Pseudomonas aeruginosa PA3433 (Probable transcriptional regulator) [Q9HYH2]

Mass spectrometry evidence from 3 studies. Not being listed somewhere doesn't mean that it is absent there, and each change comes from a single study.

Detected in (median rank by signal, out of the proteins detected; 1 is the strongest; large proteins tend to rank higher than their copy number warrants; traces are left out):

* cultured cells — rank 2200 of 3300 (2 studies, 1900 to 2400)
* cultured cells (Pseudomonas aeruginosa with Pseudomonas phage WCHPA-P1) — rank 2300 of 3400 (1 study)

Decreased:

* Pseudomonas aeruginosa cultured in LB medium to early stationary phase; oxaborole-resistant mutant 10 vs wild type: 1.5x (n=4)